**Zc3h12a (Endoribonuclease ZC3H12A) in Mus musculus**

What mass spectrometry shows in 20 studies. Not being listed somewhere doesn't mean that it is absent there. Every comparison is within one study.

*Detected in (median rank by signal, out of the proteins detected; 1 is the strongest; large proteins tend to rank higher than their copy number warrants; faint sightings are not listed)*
- lung; no. 5100 of 9700 (1 study)
- CD8+ T cells; no. 4600 of 7100 (3 studies, 1500 to 4900)
- spleen; no. 5200 of 8100 (3 studies, 3600 to 5900)
- glomeruli; no. 6700 of 9700 (1 study)

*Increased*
- wild-type LSD1 rescue vs Lsd1 knockout — mouse CCE embryonic stem cells — 1.4× (n=4)
- catalytic-mutant LSD1 (A540E/K662A) rescue vs Lsd1 knockout — mouse CCE embryonic stem cells — 1.5× (n=4)
- IL-4 and IL-33 vs untreated — cultured primary mouse mast cells — 1.6× (n=4)
- IgE, IL-4 and IL-33 vs untreated — cultured primary mouse mast cells — 1.7× (n=4)

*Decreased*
- LPS and IL-4 (24 h) vs naive — CD19+ B cells sorted from lymph nodes of adult C57BL/6 mice — 3.9× (n=3)
- TLR9 ligand added vs none, in wild-type B cells stimulated with anti-IgM and anti-CD40 — splenic CD23+ B cells from mice, purified and stimulated in vitro — 2.6× (n=4)
- TLR9 ligand added vs none, in Rock1 knockout B cells stimulated with anti-IgM and anti-CD40 — splenic CD23+ B cells from mice, purified and stimulated in vitro — 2.2× (n=4)
- anti-CD40 + IL-4 (40 h) vs naive — B cells purified from lymph nodes of adult C57BL/6 mice — 5.4× (n=3)
- anti-IgM (40 h) vs naive — B cells purified from lymph nodes of adult C57BL/6 mice — 4.1× (n=3)
- anti-IgM + anti-CD40 (40 h) vs naive — B cells purified from lymph nodes of adult C57BL/6 mice — 4.2× (n=3)
- anti-IgM + anti-CD40 + IL-4 (40 h) vs naive — B cells purified from lymph nodes of adult C57BL/6 mice — 14× (n=3)
- anti-IgM + IL-4 (40 h) vs naive — B cells purified from lymph nodes of adult C57BL/6 mice — 14× (n=3)
- DSS colitis day 10 vs healthy — decellularized extracellular matrix of colon from mice — 6.1× (n=5)
- DSS colitis day 80 vs healthy — decellularized extracellular matrix of colon from mice — 3.9× (n=5)
- wild-type C. rodentium-attached cells (6 dpi) vs uninfected — EpCAM+ colonic epithelial cells sorted from distal colon of C57BL/6 mice — 1.7× (n=3)
- CRM12 C. rodentium-attached cells (6 dpi) vs uninfected — EpCAM+ colonic epithelial cells sorted from distal colon of C57BL/6 mice — 1.8× (n=3)
- Lsd1 knockout vs wild type — mouse CCE embryonic stem cells — 1.5× (n=4)
- 32 °C vs 37 °C, both in 350 mOsm/l medium — quiescent primary lung fibroblasts from mice, grown to confluence in culture — 1.5× (n=2)

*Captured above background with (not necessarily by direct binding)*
- Regnase-1 pull-down vs mouse IgG isotype control — anti-Regnase-1 immunoprecipitates from mouse bone marrow-derived mast cells — quantified only in Regnase-1 IP (n=3)

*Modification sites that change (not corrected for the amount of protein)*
- S332 phosphorylation (Q5D1E7): hepatocyte Lkb1 knockout vs wild type, fasted — liver of adult male fasted mice with inducible hepatocyte-specific Lkb1 deletion or Cre-negative Lkb1 flox littermate controls — quantified only in WT fasted (n=4)
- S394 phosphorylation (Q5D1E7): BCNU and auranofin (2 h) vs untreated, both stimulated with insulin — 3T3-L1 adipocytes differentiated in culture from fibroblasts — 1.7× lower (n=4)
- S394 phosphorylation (Q5D1E7): JAK2 V617F vs wild-type JAK2, both untreated — mouse Ba/F3 pro-B cells expressing JAK2 — 2.5× lower (n=4)
- S394 phosphorylation (Q5D1E7): EPO vs untreated, wild-type JAK2 — mouse Ba/F3 pro-B cells expressing JAK2 — 2.3× lower (n=4)
- S394 phosphorylation (Q5D1E7): Ybx1 shRNA knockdown vs non-targeting shRNA — mouse Ba/F3 pro-B cells expressing JAK2 V617F — 1.5× lower (n=4)
- S454 phosphorylation (Q5D1E7): insulin (100 nM, 10 min) vs no insulin, in control cells — mouse 3T3-L1 adipocytes differentiated in culture — 3× higher (n=6)
- S454 phosphorylation (Q5D1E7): insulin (100 nM, 10 min) vs no insulin, in chronic insulin-treated cells — mouse 3T3-L1 adipocytes differentiated in culture — 2.9× higher (n=4)
- S454 phosphorylation (Q5D1E7): insulin (100 nM, 10 min) vs no insulin, in dexamethasone-treated cells — mouse 3T3-L1 adipocytes differentiated in culture — 2.1× higher (n=4)
- S454 phosphorylation (Q5D1E7): insulin (100 nM, 10 min) vs no insulin, in TNF-treated cells — mouse 3T3-L1 adipocytes differentiated in culture — 2.3× higher (n=4)
- S454 phosphorylation (Q5D1E7): insulin (100 nM, 10 min) vs no insulin, in MPQ-treated cells — mouse 3T3-L1 adipocytes differentiated in culture — 2.5× higher (n=4)